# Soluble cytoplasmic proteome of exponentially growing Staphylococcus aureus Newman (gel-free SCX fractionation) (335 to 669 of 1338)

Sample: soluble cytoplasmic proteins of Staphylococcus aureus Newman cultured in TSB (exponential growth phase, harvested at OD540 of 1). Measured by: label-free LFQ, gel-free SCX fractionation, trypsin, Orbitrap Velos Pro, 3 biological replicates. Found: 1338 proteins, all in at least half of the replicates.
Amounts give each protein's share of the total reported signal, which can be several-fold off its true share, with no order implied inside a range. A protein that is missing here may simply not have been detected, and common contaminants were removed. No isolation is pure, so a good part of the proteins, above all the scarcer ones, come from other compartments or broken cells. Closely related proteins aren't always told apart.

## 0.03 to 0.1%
gi|151220216 (DNA gyrase B subunit); gi|151220226 (50S ribosomal protein L9); gi|151220229 (response regulator protein); gi|151220325 (aldehyde dehydrogenase-like protein); gi|151220344 (indole-3-pyruvate decarboxylase); gi|151220558 (acetyl-CoA acetyltransferase); gi|151220570 (single-strand DNA-binding family protein); gi|151220610 (type I restriction-modification system, methyltransferase subunit); gi|151220655 (hypothetical protein NWMN_0443); gi|151220671 (pur operon repressor); gi|151220674 (bifunctional N-acetylglucosamine-1-phosphate uridyltransferase/glucosamine-1-phosphate acetyltransferase).
gi|151220694 (glutamine amidotransferase subunit PdxT); gi|151220706 (hypothetical protein NWMN_0494); gi|151220727 (polysaccharide biosynthesis protein CapD); gi|151220741 (putative GTP cyclohydrolase); gi|151220746 (hypothetical protein NWMN_0534); gi|151220897 (hypothetical protein NWMN_0685); gi|151220933 (sigma 54 modulation protein); gi|151220987 (hypothetical protein NWMN_0775); gi|151221024 (cytosol aminopeptidase); gi|151221039 (ornithine--oxo-acid transaminase); gi|151221054 (hypothetical protein NWMN_0842).
gi|151221079 (transcriptional regulator Spx); gi|151221100 (UDP-N-acetylmuramoylalanyl-D-glutamate--L-lysine ligase); gi|151221152 (phosphoribosylglycinamide formyltransferase); gi|151221160 (hypothetical protein NWMN_0948); gi|151221188 (hypothetical protein NWMN_0976); gi|151221261 (phenylalanyl-tRNA synthetase subunit alpha); gi|151221267 (hypothetical protein NWMN_1055); gi|151221299 (hypothetical protein NWMN_1087); gi|151221301 (S-adenosyl-methyltransferase MraW); gi|151221305 (UDP-N-acetylmuramoyl-L-alanyl-D-glutamate synthetase); gi|151221311 (hypothetical protein NWMN_1099).
gi|151221320 (pseudouridylate synthase); gi|151221321 (bifunctional pyrimidine regulatory protein PyrR uracil phosphoribosyltransferase); gi|151221323 (aspartate carbamoyltransferase catalytic subunit); gi|151221325 (carbamoyl phosphate synthase small subunit); gi|151221327 (orotidine 5-phosphate decarboxylase); gi|151221331 (hypothetical protein NWMN_1119); gi|151221332 (guanylate kinase); gi|151221333 (phosphopantothenoylcysteine decarboxylase); gi|151221340 (ribosomal RNA large subunit methyltransferase N); gi|151221356 (chromosome segregation SMC protein); gi|151221357 (signal recognition particle-docking protein FtsY).
gi|151221399 (hypothetical protein NWMN_1187); gi|151221408 (hypothetical protein NWMN_1196); gi|151221413 ((dimethylallyl)adenosine tRNA methylthiotransferase); gi|151221420 (glycerol kinase); gi|151221455 (haloacid dehalogenase-like hydrolase); gi|151221465 (hypothetical protein NWMN_1253); gi|151221479 (DNA topoisomerase IV subunit B); gi|151221480 (DNA topoisomerase IV subunit A); gi|151221499 (methicillin resistance expression factor FemB); gi|151221507 (oligoendopeptidase F); gi|151221523 (diaminopimelate decarboxylase).
gi|151221529 (hypothetical protein NWMN_1317); gi|151221536 (hypothetical protein NWMN_1324); gi|151221538 (2-oxoglutarate dehydrogenase E1 component); gi|151221548 (hypothetical protein NWMN_1336); gi|151221551 (hypothetical protein NWMN_1339); gi|151221553 (hypothetical protein NWMN_1341); gi|151221573 (penicillin binding protein 2); gi|151221586 (hypothetical protein NWMN_1374); gi|151221590 (nucleoside diphosphate kinase); gi|151221600 (pyridine nucleotide-disulfide oxidoreductase); gi|151221612 (DNA-binding response regulator SrrA).
gi|151221613 (ribosomal large subunit pseudouridine synthase B); gi|151221618 (iron uptake regulatory protein); gi|151221622 (pyrroline-5-carboxylate reductase); gi|151221633 (2-oxoisovalerate dehydrogenase, E2 component); gi|151221634 (2-oxoisovalerate dehydrogenase, E1 component, beta subunit); gi|151221638 (arginine repressor); gi|151221644 (acetyl-CoA carboxylase, biotin carboxyl carrier protein); gi|151221653 (glycine cleavage system aminomethyltransferase T); gi|151221673 (ATP-dependent RNA helicase DEAD/DEAH box family protein); gi|151221745 (histidyl-tRNA synthetase); gi|151221752 (preprotein translocase, YajC subunit).
gi|151221758; gi|151221774 (delta-aminolevulinic acid dehydratase); gi|151221776 (porphobilinogen deaminase); gi|151221783 (MutT/nudix family protein); gi|151221807 (acetyl-CoA carboxylase subunit beta); gi|151221813 (metal-dependent hydrolase); gi|151221823 (septation ring formation regulator EzrA); gi|151221829 (D-3-phosphoglycerate dehydrogenase); gi|151221842 (bifunctional 3-deoxy-7-phosphoheptulonate synthase/chorismate mutase); gi|151221845 (UDP-N-acetylmuramate--L-alanine ligase); gi|151221846 (FtsK/SpoIIIE (DNA translocase stage III) family protein).
gi|151221871 (6,7-dimethyl-8-ribityllumazine synthase); gi|151221945 (peptidyl-prolyl cis/trans-isomerase); gi|151221955 (fumarate hydratase); gi|151222032 (hypothetical protein NWMN_1820); gi|151222038 (methionine aminopeptidase); gi|151222055 (ATP-dependent DNA helicase); gi|151222079 (ABC transporter ATP-binding protein); gi|151222160 (sucrose-6-phosphate hydrolase); gi|151222165 (redox-sensing transcriptional repressor Rex); gi|151222199 (D-alanyl-alanine synthetase A); gi|151222220 (F0F1 ATP synthase subunit gamma).
gi|151222222 (F0F1 ATP synthase subunit delta); gi|151222237 (transcription termination factor Rho); gi|151222247 (hypothetical protein NWMN_2035); gi|151222257 (hypothetical protein NWMN_2045); gi|151222271 (mannitol-specific IIA component); gi|151222279 (ATP-binding Mrp/Nbp35 family protein); gi|151222300 (hypothetical protein NWMN_2088); gi|151222323 (acetolactate synthase); gi|151222342 (translation initiation factor IF-1); gi|151222368 (DNA topoisomerase III); gi|151222397 (iron compound ABC transporter iron compound-binding protein).
gi|151222407 (accessory regulator R); gi|151222483 (acetyltransferase, GNAT family protein); gi|151222484 (zinc-containing alcohol dehydrogenase superfamily protein); gi|151222494 (hypothetical protein NWMN_2282); gi|151222587 (NAD-dependent epimerase/dehydratase); gi|151222618 (hypothetical protein NWMN_2406); gi|151222633 (NAD(P)H-flavin oxidoreductase); gi|151222634 (D-lactate dehydrogenase); gi|151222691 (amidohydrolase family protein); gi|151222711 (L-lactate dehydrogenase 2); gi|151222721 (choline dehydrogenase).
gi|151222797 (hypothetical protein NWMN_2585); gi|151222823 (tRNA uridine 5-carboxymethylaminomethyl modification enzyme GidA); gi|229577671 (azoreductase).

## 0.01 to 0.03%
gi|151220213 (chromosomal replication initiation protein); gi|151220227 (replicative DNA helicase); gi|151220289 (superoxide dismutase); gi|151220294 (deoxyribose-phosphate aldolase); gi|151220374 (formate acetyltransferase); gi|151220387 (flavohemoprotein); gi|151220397 (2-C-methyl-D-erythritol 4-phosphate cytidylyltransferase); gi|151220399 (hypothetical protein NWMN_0187); gi|151220402 (hypothetical protein NWMN_0190); gi|151220403 (hypothetical protein NWMN_0191); gi|151220478 (hypothetical protein NWMN_0266); gi|151220533 (oxidoreductase family protein); gi|151220624 (tandem lipoprotein); gi|151220634 (hypothetical protein NWMN_0422); gi|151220654 (DNA polymerase III gamma subunit); gi|151220658 (thymidylate kinase); gi|151220672 (hypothetical protein NWMN_0460); gi|151220678 (transcription-repair coupling factor); gi|151220688 (dihydropteroate synthase); gi|151220729 (haloacid dehalogenase-like hydrolase); gi|151220730 (hypothetical protein NWMN_0518); gi|151220743 (hypothetical protein NWMN_0531); gi|151220767 (phosphomevalonate kinase); gi|151220769 (pyridine nucleotide-disulfide oxidoreductase); gi|151220784 (aldo/keto reductase family protein); gi|151220789 (alcohol dehydrogenase); gi|151220796 (hydrolase).
gi|151220825 (ABC transporter ATP-binding protein); gi|151220844 (hypothetical protein NWMN_0632); gi|151220859 (hypothetical protein NWMN_0647); gi|151220863 (hypothetical protein NWMN_0651); gi|151220886 (sensor histidine kinase SaeS); gi|151220899 (hypothetical protein NWMN_0687); gi|151220919 (UDP-N-acetylenolpyruvoylglucosamine reductase); gi|151220922 (hypothetical protein NWMN_0710); gi|151220923 (hypothetical protein NWMN_0711); gi|151220924 (peptidase T); gi|151220929 (hypothetical protein NWMN_0717); gi|151220930 (hypothetical protein NWMN_0718); gi|151220935 (peptide chain release factor 2); gi|151220939 (excinuclease ABC subunit A); gi|151220949 (hypothetical protein NWMN_0737); gi|151220960 (hypothetical protein NWMN_0748); gi|151220961 (ribonuclease R); gi|151220983 (OsmC-like protein); gi|151221000 (nitrogen fixation protein NifU-like protein); gi|151221011 (hypothetical protein NWMN_0799); gi|151221013 (D-isomer specific 2-hydroxyacid dehydrogenase); gi|151221019 (hypothetical protein NWMN_0807); gi|151221021 (hypothetical protein NWMN_0809); gi|151221035 (hypothetical protein NWMN_0823); gi|151221048 (signal peptidase IB); gi|151221050 (exonuclease RexA); gi|151221102 (peptide chain release factor 3).
gi|151221118 (glycosyl transferase, group 1 family protein); gi|151221124 (hypothetical protein NWMN_0912); gi|151221125 (2-succinyl-6-hydroxy-2,4-cyclohexadiene-1- carboxylic acid synthase); gi|151221142 (quinol oxidase polypeptide II QoxA); gi|151221156 (hypothetical protein NWMN_0944); gi|151221159 (hypothetical protein NWMN_0947); gi|151221200 (phosphopantetheine adenylyltransferase); gi|151221206 (phage cI-like repressor); gi|151221273 (succinate dehydrogenase flavoprotein subunit); gi|151221275 (glutamate racemase); gi|151221295 (DNA-binding protein, partial); gi|151221296 (anti protein); gi|151221310 (hypothetical protein NWMN_1098); gi|151221328 (orotate phosphoribosyltransferase); gi|151221339 (hypothetical protein NWMN_1127); gi|151221351 (putative glycerol-3-phosphate acyltransferase PlsX); gi|151221359 (signal recognition particle protein); gi|151221365 (ribosomal biogenesis GTPase); gi|151221375 (ATP-dependent protease peptidase subunit); gi|151221386 (DNA polymerase III PolC); gi|151221391 (ribosome-binding factor A); gi|151221392 (tRNA pseudouridine synthase B); gi|151221393 (riboflavin biosynthesis protein ribF); gi|151221400 (peptidase M16 family protein); gi|151221405 (competence/damage-inducible protein); gi|151221407 (phosphodiesterase); gi|151221409 (hypothetical protein NWMN_1197).
gi|151221410 (pyruvate flavodoxin ferredoxin oxidoreductase, alpha subunit); gi|151221411 (2-oxoglutarate ferredoxin oxidoreductase subunit beta); gi|151221412 (hypothetical protein NWMN_1200); gi|151221416 (DNA mismatch repair protein MutS); gi|151221425 (glutathione peroxidase); gi|151221452 (homoserine dehydrogenase); gi|151221453 (threonine synthase); gi|151221467 (hypothetical protein NWMN_1255); gi|151221476 (hypothetical protein NWMN_1264); gi|151221477 (hypothetical protein NWMN_1265); gi|151221485 (methionine sulfoxide reductase A); gi|151221490 (hypothetical protein NWMN_1278); gi|151221496 (tryptophan synthase subunit beta); gi|151221517 (aspartate semialdehyde dehydrogenase); gi|151221534 (hypothetical protein NWMN_1322); gi|151221542 (undecaprenyldiphospho-muramoylpentapeptide beta-N- acetylglucosaminyltransferase); gi|151221546 (methionine sulfoxide reductase B); gi|151221547 (methionine sulfoxide reductase A); gi|151221550 (thymidylate synthase); gi|151221562 (hypothetical protein NWMN_1350); gi|151221563 (hypothetical protein NWMN_1351); gi|151221566 (hypothetical protein NWMN_1354); gi|151221589 (chorismate synthase); gi|151221595 (NAD(P)H-dependent glycerol-3-phosphate dehydrogenase); gi|151221620 (aldo/keto reductase family protein); gi|151221628 (glyoxalase family protein); gi|151221630 (peptidase M20/M25/M40 family protein).
gi|151221635 (2-oxoisovalerate dehydrogenase, E1 component, alpha subunit); gi|151221637 (DNA repair protein RecN); gi|151221640 (exodeoxyribonuclease VII large subunit); gi|151221649 (biotin/lipoate A/B protein ligase); gi|151221661 (metallo-beta-lactamase superfamily protein); gi|151221678 (hypothetical protein NWMN_1466); gi|151221682 (GTP-binding protein Era); gi|151221686 (phosphate starvation-induced protein, PhoH-like protein); gi|151221694 (chaperone protein DnaJ); gi|151221706 (hypothetical protein NWMN_1494); gi|151221709 (hypothetical protein NWMN_1497); gi|151221713 (5-methylthioadenosine/S-adenosylhomocysteine nucleosidase); gi|151221724 (uridine kinase); gi|151221725 (peptidase U32 family protein); gi|151221730 (hypothetical protein NWMN_1518); gi|151221735 (tRNA-specific 2-thiouridylase MnmA); gi|151221736 (aminotransferase, class V); gi|151221740 (hypothetical protein NWMN_1528); gi|151221742 (hypothetical protein NWMN_1530); gi|151221747 (D-tyrosyl-tRNA(Tyr) deacylase); gi|151221748 (GTP pyrophosphokinase); gi|151221749 (adenine phosphoribosyltransferase); gi|151221751 (bifunctional preprotein translocase subunit SecD/SecF); gi|151221753 (queuine tRNA-ribosyltransferase); gi|151221754 (S-adenosylmethionine:tRNA ribosyltransferase-isomerase); gi|151221769 (folylpolyglutamate synthase); gi|151221793 (dephospho-CoA kinase).
gi|151221814 (proline dipeptidase-like protein); gi|151221818 (hypothetical protein NWMN_1606); gi|151221821 (thiamine biosynthesis protein ThiI); gi|151221824 (hypothetical protein NWMN_1612); gi|151221828 (aminotransferase, class V); gi|151221832 (1-acyl-sn-glycerol-3-phosphate acyltransferase); gi|151221833 (hypothetical protein NWMN_1621); gi|151221850 (glutamyl-aminopeptidase); gi|151221862 (hypothetical protein NWMN_1650); gi|151221890 (oxidoreductase); gi|151221893 (phosphoenolpyruvate carboxykinase); gi|151221936 (ferrochelatase); gi|151221937 (uroporphyrinogen decarboxylase); gi|151221942 (hypothetical protein NWMN_1730); gi|151221946 (3-5 exoribonuclease YhaM); gi|151221947 (hypothetical protein NWMN_1735); gi|151221948 (hypothetical protein NWMN_1736); gi|151221954 (RNA pseudouridylate synthase); gi|151221980 (hypothetical protein NWMN_1768); gi|151222024 (phage repressor); gi|151222025 (hypothetical protein NWMN_1813); gi|151222030 (hypothetical protein NWMN_1818); gi|151222031 (low molecular weight phosphotyrosine protein phosphatase); gi|151222034 (DNA-binding response regulator VraR); gi|151222041 (CobB/CobQ-like glutamine amidotransferase); gi|151222042 (UDP-N-acetylmuramyl tripeptide synthetase); gi|151222048 (putative lipid kinase).
gi|151222068 (isochorismatase family protein); gi|151222070 (aldehyde dehydrogenase); gi|151222073 (hypothetical protein NWMN_1861); gi|151222140 (leukocidin/hemolysin toxin subunit S); gi|151222141 (succinyl-diaminopimelate desuccinylase); gi|151222158 (staphylococcal accessory gene regulator A); gi|151222166 (ABC transporter ATP-binding protein); gi|151222182 (RNA polymerase sigma factor SigB); gi|151222187 (alanine racemase); gi|151222198 (UDP-N-acetylmuramoyl-tripeptide-D-alanyl-D- alanine ligase); gi|151222207 (thiamine-phosphate pyrophosphorylase); gi|151222208 (hydroxyethylthiazole kinase); gi|151222210 (transcriptional regulator TenA family protein); gi|151222215 ((3R)-hydroxymyristoyl-ACP dehydratase); gi|151222218 (F0F1 ATP synthase subunit epsilon); gi|151222223 (F0F1 ATP synthase subunit B); gi|151222235 (thymidine kinase); gi|151222245 (acetyltransferase, GNAT family protein); gi|151222249 (hypothetical protein NWMN_2037); gi|151222252 (pyrimidine-nucleoside phosphorylase); gi|151222255 (hypothetical protein NWMN_2043); gi|151222286 (hypothetical protein NWMN_2074); gi|151222303 (hypothetical protein NWMN_2091); gi|151222355 (30S ribosomal protein S17); gi|151222385 (molybdopterin biosynthesis protein MoeA); gi|151222387 (molybdopterin precursor biosynthesis moaB); gi|151222408 (hypothetical protein NWMN_2196).
gi|151222411 (secretory antigen precursor SsaA); gi|151222421 (hypothetical protein NWMN_2209); gi|151222447 (formimidoylglutamase); gi|151222459 (isopentenyl pyrophosphate isomerase); gi|151222463 (esterase-like protein); gi|151222470 (teicoplanin resistance operon transcriptional regulator TcaR); gi|151222482 (hypothetical protein NWMN_2270); gi|151222499 (small heat shock protein Hsp20); gi|151222523 (amino acid ABC transporter ATP-binding protein); gi|151222553 (NAD dependent epimerase/dehydratase family protein); gi|151222554 (2-dehydropantoate 2-reductase); gi|151222560 (hypothetical protein NWMN_2348); gi|151222598 (hypothetical protein NWMN_2386); gi|151222599 (hydrolase); gi|151222631 (acetyltransferase, GNAT family protein); gi|151222646 (hypothetical protein NWMN_2434); gi|151222670 (heavy metal-binding protein); gi|151222680 (acetyltransferase, GNAT family protein); gi|151222707 (pantoate--beta-alanine ligase); gi|151222723 (hypothetical protein NWMN_2511); gi|151222741 (clumping factor B precursor); gi|151222756 (isochorismatase family protein).